== HXT5, Hxt5p, Candida albicans ==

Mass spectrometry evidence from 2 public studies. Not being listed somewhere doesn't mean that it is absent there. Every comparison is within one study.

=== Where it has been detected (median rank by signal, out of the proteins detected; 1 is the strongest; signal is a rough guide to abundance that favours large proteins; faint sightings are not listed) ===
cultured cells; rank 2100 of 3300 (1 study)
bone marrow-derived macrophages (Mus musculus with Candida albicans); rank 5500 of 9300 (1 study)

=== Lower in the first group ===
Lee medium vs YNB minimal medium, in Candida albicans SC5314 cells: 6.2× (n=4)